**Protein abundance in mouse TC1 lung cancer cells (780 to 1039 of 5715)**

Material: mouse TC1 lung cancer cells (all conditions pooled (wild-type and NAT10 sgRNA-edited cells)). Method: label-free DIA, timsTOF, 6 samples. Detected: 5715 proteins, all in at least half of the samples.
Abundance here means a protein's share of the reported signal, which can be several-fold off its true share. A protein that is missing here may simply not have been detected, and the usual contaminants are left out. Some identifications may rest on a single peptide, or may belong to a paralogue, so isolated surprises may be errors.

gene,abundance (%),found_in
Mat2a,0.024,6/6
Thumpd3,0.024,6/6
Ndrg1,0.024,6/6
Sec24d,0.024,6/6
Psmd5,0.024,6/6
Tsn,0.024,6/6
Wdr74,0.024,6/6
Usp5,0.024,6/6
Rab2a,0.024,6/6
Ezr,0.024,6/6
Mrpl21,0.024,6/6
Rpl22l1,0.024,6/6
Hadha,0.024,6/6
Rpa1,0.024,6/6
Camk2d,0.024,6/6
Copb2,0.024,6/6
Rrbp1,0.024,6/6
Hnrnpr,0.024,6/6
Actr2,0.024,6/6
Hdac1,0.024,6/6
Cers2,0.024,6/6
Uqcrfs1,0.024,6/6
Nsfl1c,0.024,6/6
Grhpr,0.024,6/6
Vdac3,0.023,6/6
Dtymk,0.023,6/6
Sod2,0.023,6/6
Copb1,0.023,6/6
Abcb7,0.023,6/6
Psmd4,0.023,6/6
Dpp3,0.023,6/6
Nsun2,0.023,6/6
Mydgf,0.023,6/6
Slc16a3,0.023,6/6
Cstb,0.023,6/6
Bclaf1,0.023,6/6
Dad1,0.023,6/6
Txndc5,0.023,6/6
Pcmt1,0.023,6/6
Ide,0.023,6/6
Snrpe,0.023,6/6
Ints10,0.023,6/6
Ubap2l,0.023,6/6
Dhfr,0.023,6/6
Pygb,0.023,6/6
Sf3a1,0.023,6/6
Cnn3,0.023,6/6
Cdc37,0.023,6/6
Hnrnpll,0.023,6/6
Supt16,0.023,6/6
Prps1,0.023,6/6
Arcn1,0.023,6/6
Pfdn6,0.023,6/6
Trmt112,0.022,6/6
Uaca,0.022,6/6
Psmb6,0.022,6/6
Adh5,0.022,6/6
Ipo7,0.022,6/6
Lig3,0.022,6/6
Lclat1,0.022,6/6
Upf1,0.022,6/6
Abcf1,0.022,6/6
Csde1,0.022,6/6
Stam2,0.022,6/6
Map4,0.022,6/6
Eif2s2,0.022,6/6
Dpysl3,0.022,6/6
Eif3k,0.022,6/6
Ppa2,0.022,6/6
Ahnak2,0.022,6/6
Bcat1,0.022,6/6
Nqo1,0.022,6/6
Sugt1,0.022,6/6
Cars1,0.022,6/6
Vps29,0.022,6/6
Ndufa13,0.022,6/6
Celf1,0.022,6/6
Arsb,0.022,6/6
Serhl,0.022,6/6
Sfxn1,0.022,6/6
Aldh2,0.022,6/6
Capn2,0.022,6/6
Ergic1,0.022,6/6
Gspt2,0.022,6/6
Ndufa10,0.022,6/6
Ipo9,0.022,6/6
Abcb6,0.022,3/6
Adsl,0.022,6/6
Ppih,0.022,6/6
Capzb,0.021,6/6
Lsm8,0.021,6/6
Gspt1,0.021,6/6
Spr,0.021,6/6
Akr1b8,0.021,6/6
Mapk1,0.021,6/6
Gar1,0.021,6/6
Lamp2,0.021,6/6
Wdr43,0.021,6/6
Eif4h,0.021,6/6
Atp5pb,0.021,6/6
Xpot,0.021,6/6
Coro1c,0.021,6/6
Me2,0.021,6/6
Atp5mk,0.021,6/6
Trrap,0.021,6/6
Srsf5,0.021,6/6
Psma5,0.021,6/6
Ndufv2,0.021,6/6
Sec31a,0.021,6/6
Aldh16a1,0.021,6/6
Rps6ka3,0.021,6/6
Ppp4r1,0.021,6/6
Ddx11,0.021,6/6
Uqcrc1,0.021,6/6
Cnn2,0.021,6/6
Fkbp9,0.021,6/6
Sh3bgrl3,0.021,6/6
Myh10,0.021,6/6
Prkacb,0.021,6/6
H1-1,0.021,6/6
Tardbp,0.021,6/6
Abhd4,0.021,3/6
Sec61a1,0.021,6/6
Smc1a,0.021,6/6
Eloc,0.021,6/6
Nasp,0.02,6/6
Nup155,0.02,6/6
Chd4,0.02,6/6
Sarnp,0.02,6/6
Vrk1,0.02,6/6
Zyg11b,0.02,6/6
Psmd8,0.02,6/6
Cyfip1,0.02,6/6
Smarca4,0.02,6/6
Sdhb,0.02,6/6
Rad21,0.02,6/6
Dkc1,0.02,6/6
Eps8,0.02,6/6
Ilf3,0.02,6/6
Ube3a,0.02,6/6
Chtop,0.02,6/6
Ermp1,0.02,6/6
Septin2,0.02,6/6
Lrpprc,0.02,6/6
Ado,0.02,6/6
Noc2l,0.02,6/6
Acat2,0.02,6/6
Xpo1,0.02,6/6
Ppp2r1b,0.02,6/6
Pafah1b1,0.02,6/6
Lrp1,0.02,6/6
Smarca5,0.02,6/6
Ak1,0.02,6/6
Klhl22,0.02,6/6
Otub1,0.02,6/6
Mrto4,0.02,6/6
Chordc1,0.02,6/6
Sf3a2,0.02,6/6
Uqcr10,0.02,6/6
Psme3,0.02,6/6
Ube2k,0.02,6/6
Itgav,0.019,6/6
Anxa7,0.019,6/6
Clip1,0.019,6/6
Snrpa1,0.019,6/6
Nolc1,0.019,6/6
Npepps,0.019,6/6
Ddx17,0.019,6/6
Col4a2,0.019,6/6
Sec11a,0.019,6/6
Ndufb5,0.019,6/6
Fam98b,0.019,6/6
Cbx5,0.019,6/6
Tars2,0.019,6/6
Arl8b,0.019,6/6
Lrrc40,0.019,6/6
Snx12,0.019,6/6
H6pd,0.019,6/6
Tmem43,0.019,6/6
Arl3,0.019,6/6
Myof,0.019,6/6
Bckdha,0.019,6/6
Pitpnb,0.019,6/6
Ctsa,0.019,6/6
Ewsr1,0.019,6/6
Lbr,0.019,6/6
Pole,0.019,6/6
Nudt5,0.019,6/6
Babam2,0.019,6/6
Cops2,0.019,6/6
Fam177a1,0.019,6/6
Kdsr,0.019,6/6
Gpd2,0.019,6/6
Tubgcp4,0.019,6/6
Nip7,0.019,6/6
Etfa,0.019,6/6
Banf1,0.019,6/6
Npm3,0.019,6/6
Numa1,0.019,6/6
Apmap,0.019,6/6
Oxsr1,0.019,6/6
Mlkl,0.019,6/6
Ptgs2,0.019,6/6
Snx2,0.019,6/6
Aifm1,0.019,6/6
Myef2,0.018,6/6
Fkbp10,0.018,6/6
Elp1,0.018,6/6
Sf3b1,0.018,6/6
Brix1,0.018,6/6
Ubqln2,0.018,6/6
Polr2b,0.018,6/6
Hp1bp3,0.018,6/6
U2af1,0.018,6/6
Gfm1,0.018,6/6
Prdx3,0.018,6/6
Srbd1,0.018,6/6
Ktn1,0.018,6/6
Ddx56,0.018,6/6
Cpox,0.018,6/6
Gatd3,0.018,6/6
Bzw1,0.018,6/6
Gnao1,0.018,6/6
Pitrm1,0.018,6/6
Rtn3,0.018,6/6
Lsm4,0.018,6/6
Arf6,0.018,6/6
Mta1,0.018,6/6
Tsfm,0.018,6/6
Psmd1,0.018,6/6
Wdr77,0.018,6/6
Tmx1,0.018,6/6
Tmem33,0.018,6/6
Ghitm,0.018,6/6
Rpl37,0.018,6/6
Nenf,0.018,6/6
Rnf213,0.018,6/6
Dapk3,0.018,6/6
Gcn1,0.018,6/6
Rae1,0.018,6/6
Tomm70,0.018,6/6
Lyar,0.018,6/6
Grb14,0.018,3/6
Stt3a,0.018,6/6
Tbl1x,0.018,6/6
Hk2,0.018,6/6
Scfd2,0.018,6/6
Pnn,0.018,6/6
Fmr1,0.018,6/6
Anxa11,0.018,6/6
Nt5c2,0.018,6/6
Tcof1,0.018,6/6
Echs1,0.018,6/6
Nans,0.018,6/6
Znf207,0.018,6/6
Gclm,0.018,6/6
Prpsap1,0.018,6/6
Dync1li1,0.018,6/6
Rnps1,0.017,6/6
Rbm34,0.017,6/6